== Protein composition of uninfested soybean (Glycine max) leaves, 5-day control [1-426 of 853] ==

Leaves were collected from soybean plants that had not been exposed to mites, as the same-age control for plants infested with the two-spotted spider mite Tetranychus urticae for 5 days. Whole leaf tissue was ground in liquid nitrogen and total protein was extracted and analysed by label-free data-independent mass spectrometry.

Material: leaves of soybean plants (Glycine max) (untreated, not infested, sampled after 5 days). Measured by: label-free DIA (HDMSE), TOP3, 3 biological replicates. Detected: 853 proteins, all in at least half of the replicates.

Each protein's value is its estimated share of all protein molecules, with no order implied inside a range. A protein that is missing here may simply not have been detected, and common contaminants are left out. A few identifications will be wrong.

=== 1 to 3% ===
symbol	protein
atpB	ATP synthase subunit beta, chloroplastic
GLYMA_02G156800	Lectin_legB domain-containing protein
LOC100793702	Chlorophyll a-b binding protein, chloroplastic
LOC100805702	Cysteine proteinase
rbcL	Ribulose bisphosphate carboxylase large chain
RBCS1	Ribulose bisphosphate carboxylase small subunit
VSPA	Stem 28 kDa glycoprotein

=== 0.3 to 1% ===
gene name	description
CAB3	Chlorophyll a-b binding protein, chloroplastic
CAT4	Catalase-4
GER10	Germin-like protein
GLYMA_02G005500	Malate dehydrogenase
GLYMA_02G309500	Chlorophyll a-b binding protein, chloroplastic
GLYMA_04G020300	Plastocyanin
GLYMA_04G193500	Glyceraldehyde-3-phosphate dehydrogenase
GLYMA_05G007100	Carbonic anhydrase
GLYMA_05G114900	Elongation factor 1-alpha
GLYMA_07G006900	Lipoxygenase
GLYMA_07G112000	16 kDa subunit of oxygen evolving system of photosystem II
GLYMA_08G180000	Chlorophyll a-b binding protein, chloroplastic
GLYMA_10G078400	Thioredoxin-dependent peroxiredoxin
GLYMA_12G037400	Fructose-bisphosphate aldolase
GLYMA_12G232000	ATP synthase subunit alpha
GLYMA_13G078600	H(+)-transporting two-sector ATPase
GLYMA_13G267900	Uncharacterized protein
GLYMA_15G026500	Lipoxygenase
GLYMA_15G261900	Phosphoglycerate kinase
GLYMA_15G262100	Phosphoglycerate kinase
GLYMA_16G044900	Glyceraldehyde-3-phosphate dehydrogenase
GLYMA_16G165200	Chlorophyll a-b binding protein, chloroplastic
GLYMA_17G049800	Germin-like protein
GLYMA_19G106800	Glyceraldehyde-3-phosphate dehydrogenase
GS-2	Glutamine synthetase
LOC100170730	(S)-2-hydroxy-acid oxidase
LOC100306036	Photosystem I reaction center subunit N, chloroplastic
LOC100306654	Glycine cleavage system H protein
LOC100499634	Serine hydroxymethyltransferase
LOC100499718	Photosystem I reaction center subunit V, chloroplastic
LOC100499794	16 kDa subunit of oxygen evolving system of photosystem II
LOC100499814	Uncharacterized protein
LOC100777515	Phosphoribulokinase
LOC100778390	Peptidylprolyl isomerase
LOC100780873	Glutamine synthetase
LOC100781676	Transketolase
LOC100785180	Chlorophyll a-b binding protein, chloroplastic
LOC100789786	Chlorophyll a-b binding protein, chloroplastic
LOC100790960	Chlorophyll a-b binding protein, chloroplastic
LOC100792252	33 kDa subunit of oxygen evolving system of photosystem II
LOC100793796	Histone H2B
LOC100795124	PsbP domain-containing protein
LOC100795933	Phosphoglycerate kinase
LOC100797948	ATP synthase subunit beta
LOC100798467	Ferredoxin--NADP reductase, chloroplastic
LOC100798485	33 kDa subunit of oxygen evolving system of photosystem II
LOC100798677	Fructose-bisphosphate aldolase
LOC100799793	Malate dehydrogenase
LOC100799873	D-fructose-1,6-bisphosphate 1-phosphohydrolase
LOC100800350	Chlorophyll a-b binding protein, chloroplastic
LOC100800509	Aminomethyltransferase
LOC100802138	Chlorophyll a-b binding protein, chloroplastic
LOC100802315	PsbP domain-containing protein
LOC100805960	Elongation factor Tu
LOC100806482	Glyceraldehyde-3-phosphate dehydrogenase
LOC100807732	Photosystem I reaction center subunit III
LOC100809416	Ketoreductase domain-containing protein
LOC100811386	33 kDa subunit of oxygen evolving system of photosystem II
LOC100811719	Cysteine proteinase
LOC100813388	PsbP domain-containing protein
LOC100818383	Fructose-bisphosphate aldolase
LOC100820327	Chlorophyll a-b binding protein, chloroplastic
LOC100820458	33 kDa subunit of oxygen evolving system of photosystem II
LOC547605	Ribulose bisphosphate carboxylase small subunit
LOC547643	5-methyltetrahydropteroyltriglutamate--homocysteine S-methyltransferase
LOXB1	Lipoxygenase
Mdh1	Malate dehydrogenase
P93164	Gamma-glutamyl hydrolase
petA	Cytochrome f
psaB	Photosystem I P700 chlorophyll a apoprotein A2
psaC	Photosystem I iron-sulfur center
psaD	Photosystem I subunit PsaD
psbB	Photosystem II CP47 reaction center protein
psbC	Photosystem II CP43 reaction center protein
psbD	Photosystem II D2 protein
psbE	Cytochrome b559 subunit alpha
RCA11	Rubisco activase
RCABETA	ATPase_AAA_core domain-containing protein
VSPB	Stem 31 kDa glycoprotein

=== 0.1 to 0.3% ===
gene	description
ALDH5F2	Succinate-semialdehyde dehydrogenase
apx2	L-ascorbate peroxidase
ATPA	ATP synthase subunit alpha, mitochondrial
atpE	ATP synthase epsilon chain, chloroplastic
atpF	ATP synthase subunit b, chloroplastic
CAT5	Catalase
CYP2	Peptidyl-prolyl cis-trans isomerase 2
DHAR3	DHAR class glutathione S-transferase
DRR1	Dirigent protein
EF1Bgamma2	EF1Bgamma class glutathione S-transferase
fusA1	Elongation factor G-1, chloroplastic
GAPC1	Glyceraldehyde-3-phosphate dehydrogenase
GLYI-4	Lactoylglutathione lyase
GLYMA_01G026700	Aminotran_1_2 domain-containing protein
GLYMA_02G019600	Uncharacterized protein
GLYMA_03G060300	Chlorophyll a-b binding protein, chloroplastic
GLYMA_03G128300	Glutamine amidotransferase type-2 domain-containing protein
GLYMA_03G168700	S-(hydroxymethyl)glutathione dehydrogenase
GLYMA_03G200600	thioredoxin-dependent peroxiredoxin
GLYMA_03G230000	Epimerase domain-containing protein
GLYMA_03G246300	Ribose-5-phosphate isomerase
GLYMA_04G167900	Chlorophyll a-b binding protein, chloroplastic
GLYMA_05G092100	Photosystem II phosphoprotein
GLYMA_05G103600	Peroxidase
GLYMA_05G243800	WD_REPEATS_REGION domain-containing protein
GLYMA_06G015900	Glyceraldehyde-3-phosphate dehydrogenase
GLYMA_06G084200	PNP_UDP_1 domain-containing protein
GLYMA_06G170300	Purple acid phosphatase
GLYMA_06G194900	Chlorophyll a-b binding protein, chloroplastic
GLYMA_07G002300	V-ATPase 69 kDa subunit
GLYMA_07G034800	Lipoxygenase
GLYMA_07G060700	CAAD domain-containing protein
GLYMA_07G115900	Nucleoside diphosphate kinase
GLYMA_08G063800	Malate dehydrogenase
GLYMA_08G115100	Tubulin alpha chain
GLYMA_08G137000	PLAT domain-containing protein
GLYMA_08G189300	Lipoxygenase
GLYMA_08G200200	Acid phosphatase
GLYMA_09G022400	Peroxidase
GLYMA_09G240600	Uncharacterized protein
GLYMA_10G261200	Plant basic secretory protein (BSP) family protein
GLYMA_11G098700	Peptidyl-prolyl cis-trans isomerase
GLYMA_11G099300	50S ribosomal protein L12, chloroplastic
GLYMA_12G078100	RuBisCO large subunit-binding protein subunit alpha, chloroplastic
GLYMA_12G199400	Plastoquinol--plastocyanin reductase
GLYMA_13G302900	Plastoquinol--plastocyanin reductase
GLYMA_13G336200	Triosephosphate isomerase
GLYMA_13G347800	Lipoxygenase
GLYMA_14G085600	Cysteine proteinase
GLYMA_14G176900	14_3_3 domain-containing protein
GLYMA_15G038100	Triose-phosphate isomerase
GLYMA_15G050200	Actin
GLYMA_15G052400	Chlorophyll a-b binding protein, chloroplastic
GLYMA_15G107900	F-ATPase gamma subunit
GLYMA_16G073600	PKS_ER domain-containing protein
GLYMA_16G089000	1-deoxy-D-xylulose-5-phosphate reductoisomerase
GLYMA_17G046500	Thioredoxin-dependent peroxiredoxin
GLYMA_17G208200	DUF642 domain-containing protein
GLYMA_18G114900	PsbP domain-containing protein
GLYMA_18G116900	Alanine--glyoxylate transaminase
GLYMA_18G138400	Carbonic anhydrase
GLYMA_18G290800	Actin
GLYMA_19G007700	Carbonic anhydrase
GLYMA_19G007800	PDZ domain-containing protein
GLYMA_19G009700	Peptidylprolyl isomerase
GLYMA_19G130800	Glutamine amidotransferase type-2 domain-containing protein
GLYMA_20G122500	Fructose-bisphosphate aldolase
HrBP1	Harpin binding protein 1
KTI-2	Kunitz trypsin protease inhibitor
KTI-3	Putative Kunitz trypsin protease inhibitor
LOC100305466	Histone H3
LOC100305887	ADP-ribosylation factor
LOC100305932	Ferredoxin
LOC100306181	Uncharacterized protein
LOC100306383	Uncharacterized protein
LOC100306416	Histone H3
LOC100306662	Uncharacterized protein
LOC100499635	Serine hydroxymethyltransferase
LOC100499745	Photosystem II 10 kDa polypeptide, chloroplastic
LOC100499771	Glutaredoxin-dependent peroxiredoxin
LOC100499832	Photosystem I reaction center subunit VI
LOC100500068	Histone H2A
LOC100500093	40S ribosomal protein S12
LOC100500293	FAS1 domain-containing protein
LOC100500353	Imidazole glycerol phosphate synthase hisHF
LOC100527056	Photosystem I reaction center subunit psaK, chloroplastic
LOC100527240	PSI subunit V
LOC100527579	Ubiquitin
LOC100777153	(S)-2-hydroxy-acid oxidase
LOC100777528	Glycine cleavage system P protein
LOC100777674	RuBisCO large subunit-binding protein subunit beta, chloroplastic
LOC100778188	Aminomethyltransferase
LOC100780585	PKS_ER domain-containing protein
LOC100783223	Chlorophyll a-b binding protein, chloroplastic
LOC100783307	Glutaredoxin-dependent peroxiredoxin
LOC100783902	Glyceraldehyde-3-phosphate dehydrogenase
LOC100784236	Tubulin beta chain
LOC100784431	Histone H2A
LOC100784939	Peptidylprolyl isomerase
LOC100786514	Pentose-5-phosphate 3-epimerase
LOC100787173	Aminotran_1_2 domain-containing protein
LOC100788043	Leghemoglobin reductase
LOC100788090	Sedoheptulose-1,7-bisphosphatase, chloroplastic
LOC100788357	Tr-type G domain-containing protein
LOC100790112	UTP--glucose-1-phosphate uridylyltransferase
LOC100790239	NAD(P)-bd_dom domain-containing protein
LOC100790574	Glutamate-1-semialdehyde 2,1-aminomutase
LOC100791429	Vacuolar proton pump subunit B
LOC100792804	Importin subunit alpha
LOC100793805	Cucumisin
LOC100793840	Ferredoxin--NADP reductase, chloroplastic
LOC100794318	Carboxypeptidase
LOC100794855	NAD(P)-bd_dom domain-containing protein
LOC100795192	PEROXIDASE_4 domain-containing protein
LOC100795966	Epimerase domain-containing protein
LOC100796117	Malic enzyme
LOC100797290	F-ATPase gamma subunit
LOC100799817	Uncharacterized protein
LOC100800454	50S ribosomal protein L12, chloroplastic
LOC100800698	Stromal 70 kDa heat shock-related protein, chloroplastic
LOC100800844	Malic enzyme
LOC100801140	NAD(P)-bd_dom domain-containing protein
LOC100802032	Ferredoxin--NADP reductase, chloroplastic
LOC100803358	Lipoxygenase
LOC100804035	Clp R domain-containing protein
LOC100805786	Transketolase
LOC100806281	Epimerase domain-containing protein
LOC100807126	Phosphoribulokinase
LOC100807355	Photosystem II 22 kDa protein, chloroplastic
LOC100808230	CYTOSOL_AP domain-containing protein
LOC100809241	Aminomethyltransferase
LOC100812768	Inositol methyltransferase
LOC100813437	Actin
LOC100813636	Ferredoxin
LOC100815063	ATP synthase delta chain, chloroplastic
LOC100815330	Cysteine synthase
LOC100815376	Superoxide dismutase
LOC100815850	Ribosomal_S7 domain-containing protein
LOC100816354	AAA domain-containing protein
LOC100816596	Epimerase domain-containing protein
LOC100817063	ACT domain-containing protein
LOC100819224	ATP synthase delta chain, chloroplastic
LOC100819714	Glycine cleavage system P protein
LOC547640	Peroxisomal hydroxypyruvate reductase
LOC547792	Aspartate aminotransferase
LOC548014	40S ribosomal protein SA
LOC732565	Alanine--glyoxylate transaminase
LOX1.2	Seed linoleate 9S-lipoxygenase-2
LOX1.4	Seed linoleate 9S-lipoxygenase
P0CG89	Histone H4
P12471	Chlorophyll a-b binding protein, chloroplastic
P39657	RuBisCO-associated protein
P42-1	Putative NADH-dependent hydroxypyruvate reductase
PAP25	Purple acid phosphatase
petB	Cytochrome b6
psaA	Photosystem I P700 chlorophyll a apoprotein A1
psbA	Photosystem II protein D1
RCAalpha	Alpha-form rubisco activase
SOMT-9	O-methyltransferase SOMT-9
TEFS1	Elongation factor 1-alpha
TUBB3	Tubulin beta chain

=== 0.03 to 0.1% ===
symbol	description
accC-2	Biotin carboxylase
ALDH11A1	Aldedh domain-containing protein
AOC3	Allene-oxide cyclase
BMY1	Beta-amylase
CAT3	Catalase-3
CHLI	Magnesium-chelatase subunit ChlI, chloroplastic
CHR2	Aldo_ket_red domain-containing protein
DHAR4	DHAR class glutathione S-transferase
FLBR	Leghemoglobin reductase
GAD	Glutamate decarboxylase
GLYMA_02G215700	ZnMc domain-containing protein
GLYMA_02G222400	Fructose-bisphosphate aldolase
GLYMA_03G028000	arginase
GLYMA_03G176400	ATP phosphoribosyltransferase
GLYMA_03G190400	Glutaredoxin-dependent peroxiredoxin
GLYMA_04G045000	Adenine phosphoribosyltransferase
GLYMA_04G099900	14_3_3 domain-containing protein
GLYMA_04G105900	Lipoxygenase domain-containing protein
GLYMA_04G195100	EF1_GNE domain-containing protein
GLYMA_05G043200	RRM domain-containing protein
GLYMA_05G152000	Adenosylhomocysteinase
GLYMA_05G240700	Aspartate-semialdehyde dehydrogenase
GLYMA_06G113200	Photosystem II 22 kDa protein, chloroplastic
GLYMA_06G231500	Malate dehydrogenase
GLYMA_07G115500	Patatin
GLYMA_07G206800	Cysteine synthase
GLYMA_07G273700	Uncharacterized protein
GLYMA_08G025900	ER-binding immunoglobulin protein BIP2
GLYMA_08G034300	Malic enzyme
GLYMA_08G061200	NAD(P)H dehydrogenase (quinone)
GLYMA_08G108900	Serine hydroxymethyltransferase
GLYMA_08G165400	Phosphoglycerate kinase
GLYMA_08G363800	14_3_3 domain-containing protein
GLYMA_10G063800	Peptidylprolyl isomerase
GLYMA_10G108900	Lectin_legB domain-containing protein
GLYMA_11G224600	Cucumisin
GLYMA_12G061600	RuBisCO_large domain-containing protein
GLYMA_12G109800	O-methyltransferase domain-containing protein
GLYMA_12G223400	Thioredoxin domain-containing protein
GLYMA_13G113200	Thioredoxin-dependent peroxiredoxin
GLYMA_13G130900	Uncharacterized protein
GLYMA_13G144800	Adenosine kinase
GLYMA_13G169500	Peptidylprolyl isomerase
GLYMA_14G009300	Glucose-1-phosphate adenylyltransferase
GLYMA_14G038200	Cysteine proteinase inhibitor
GLYMA_14G064500	Cucumisin
GLYMA_14G067000	ATPase_AAA_core domain-containing protein
GLYMA_14G070500	Thioredoxin domain-containing protein
GLYMA_14G189400	Fructose-bisphosphate aldolase
GLYMA_14G219300	Tubulin beta chain
GLYMA_15G061300	Inorganic diphosphatase
GLYMA_15G064300	MORF/ORRM1/DAG-like MORF domain-containing protein
GLYMA_15G089000	GDSL esterase/lipase
GLYMA_16G043400	Apyrase
GLYMA_16G043500	Apyrase
GLYMA_17G125700	Chloroplast RNA binding protein
GLYMA_17G256100	3-isopropylmalate dehydratase
GLYMA_18G033500	Cucumisin
GLYMA_19G114500	5-methyltetrahydropteroyltriglutamate--homocysteine S-methyltransferase
GLYMA_19G190900	Phosphopyruvate hydratase
GLYMA_19G211800	Ribosomal_L18e/L15P domain-containing protein
GLYMA_20G249300	Peptidyl-prolyl cis-trans isomerase
GR	Glutathione reductase, chloroplastic
GSA1	Glutamate-1-semialdehyde 2,1-aminomutase, chloroplastic
GSTL5	In2-1 protein
GSTU30	glutathione transferase
HSP90-1	HSP90-1
KASI	Beta-ketoacyl-[acyl-carrier-protein] synthase I
LOC100302722	Germin-like protein
LOC100305503	Uncharacterized protein
LOC100305596	Thioredoxin domain-containing protein
LOC100305601	NAD(P)H dehydrogenase (quinone)
LOC100306184	ATP synthase subunit d, mitochondrial
LOC100306357	40S ribosomal protein S28
LOC100306505	Usp domain-containing protein
LOC100306559	PHB domain-containing protein
LOC100499738	Proteasome subunit beta
LOC100500058	ML domain-containing protein
LOC100500084	Pyr_redox_2 domain-containing protein
LOC100500098	Uncharacterized protein
LOC100500325	Bet_v_1 domain-containing protein
LOC100527009	ATP synthase subunit b', chloroplastic
LOC100527475	Nucleoside diphosphate kinase
LOC100527604	Outer envelope membrane protein 7
LOC100527744	ADP-ribosylation factor
LOC100775837	Peroxidase
LOC100776864	NAD(P)-bd_dom domain-containing protein
LOC100777979	Photosystem II repair protein PSB27-H1, chloroplastic
LOC100778237	Xyloglucan endotransglucosylase/hydrolase
LOC100778682	TPM_phosphatase domain-containing protein
LOC100779056	NAD(P)-bd_dom domain-containing protein
LOC100779355	Phosphoserine aminotransferase
LOC100780166	Phosphoglucomutase (alpha-D-glucose-1,6-bisphosphate-dependent)
LOC100780407	FAS1 domain-containing protein
LOC100780764	Epimerase domain-containing protein
LOC100781297	Aldo_ket_red domain-containing protein
LOC100781948	LRRNT_2 domain-containing protein
LOC100782567	Malate dehydrogenase
LOC100783464	Aldo_ket_red domain-containing protein
LOC100783652	Methenyltetrahydrofolate cyclohydrolase
LOC100784258	L-ascorbate peroxidase
LOC100784434	Phospholipase D
LOC100784482	Rhodanese domain-containing protein
LOC100784487	Tubulin alpha chain
LOC100785606	Enoyl-[acyl-carrier-protein] reductase [NADH], chloroplastic
LOC100785637	NADPH-protochlorophyllide oxidoreductase
LOC100786122	Sedoheptulose-1,7-bisphosphatase, chloroplastic
LOC100787058	Tubulin alpha chain
LOC100789485	Uncharacterized protein
LOC100789641	PsbP domain-containing protein
LOC100791865	Dipeptidylpeptidase IV N-terminal domain-containing protein
LOC100792394	Fructose-bisphosphate aldolase
LOC100792750	Glycerophosphodiester phosphodiesterase
LOC100793024	PLAT domain-containing protein
LOC100794040	Peptidase_S9 domain-containing protein
LOC100794623	CRAL-TRIO domain-containing protein
LOC100794803	Aconitate hydratase
LOC100794944	Chlorophyll a-b binding protein, chloroplastic
LOC100795748	Proteasome subunit alpha type
LOC100796815	Carboxypeptidase
LOC100798113	phosphoglycolate phosphatase
LOC100798150	Alpha-mannosidase
LOC100798311	Ribosomal_L2_C domain-containing protein
LOC100798355	AAA domain-containing protein
LOC100798621	ATP-dependent Clp protease proteolytic subunit
LOC100798971	Monocopper oxidase-like protein SKU5
LOC100799245	ACT domain-containing protein ACR
LOC100799487	Beta-fructofuranosidase
LOC100799504	PEROXIDASE_4 domain-containing protein
LOC100799721	Epimerase domain-containing protein
LOC100801379	GTP-binding nuclear protein
LOC100801405	Aminotran_1_2 domain-containing protein
LOC100802238	L-ascorbate peroxidase
LOC100802971	Thioredoxin domain-containing protein
LOC100803033	20 kDa chaperonin, chloroplastic
LOC100803824	AAA domain-containing protein
LOC100804547	Thaumatin-like protein
LOC100804943	Short-chain dehydrogenase/reductase
LOC100805606	Photosystem II stability/assembly factor
LOC100806458	Non-reducing end alpha-L-arabinofuranosidase
LOC100807417	AB hydrolase-1 domain-containing protein
LOC100808526	alpha-D-xyloside xylohydrolase
LOC100810291	Proteasome subunit beta
LOC100810451	Glucose-1-phosphate adenylyltransferase
LOC100810496	Carbonic anhydrase
LOC100811084	Phosphopyruvate hydratase
LOC100811317	5-methyltetrahydropteroyltriglutamate--homocysteine S-methyltransferase
LOC100811399	Glycerophosphodiester phosphodiesterase
LOC100811654	60S ribosomal protein L12
LOC100811840	ATP synthase 24 kDa subunit, mitochondrial
LOC100812168	CP12 domain-containing protein
LOC100812398	Triosephosphate isomerase, chloroplastic
LOC100812597	Peptidylprolyl isomerase
LOC100812707	Uncharacterized protein
LOC100812847	Small ribosomal subunit protein bS1c
LOC100813027	TPM_phosphatase domain-containing protein
LOC100813250	Peroxidase
LOC100814030	Thioredoxin domain-containing protein
LOC100815284	Guanosine nucleotide diphosphate dissociation inhibitor
LOC100815571	Ribosomal_L16 domain-containing protein
LOC100816266	CBBY-like protein
LOC100816602	S-adenosylmethionine synthase
LOC100817028	ATP synthase subunit b', chloroplastic
LOC100817348	Chlorophyll a-b binding protein, chloroplastic
LOC100817791	Pentose-5-phosphate 3-epimerase
LOC100819124	Ribosomal protein
LOC100819824	Triosephosphate isomerase, chloroplastic
LOC100820335	Chlorophyll a-b binding protein, chloroplastic
LOC100820476	phosphoglycolate phosphatase
LOC102664645	Ubiquitin-like domain-containing protein
P19976	Ferritin-1, chloroplastic
P24099	Glutamine synthetase cytosolic isozyme 1
P50346	Large ribosomal subunit protein uL10
PIP1-10	Uncharacterized protein
RPS6	40S ribosomal protein S6
SAC3	Actin-3
TUFA	Elongation factor Tu, chloroplastic
TUFB1	Elongation factor Tu, chloroplastic
WBb98N11.9	WBb98N11.9 protein

Rubisco subunits, light-harvesting chlorophyll a-b binding proteins, chloroplast ATP synthase and oxygen-evolving complex subunits dominate the top, as expected for photosynthetic tissue. The vegetative storage proteins VSPA and VSPB and several lipoxygenases also rank high; in soybean leaves these serve partly as nitrogen reserves.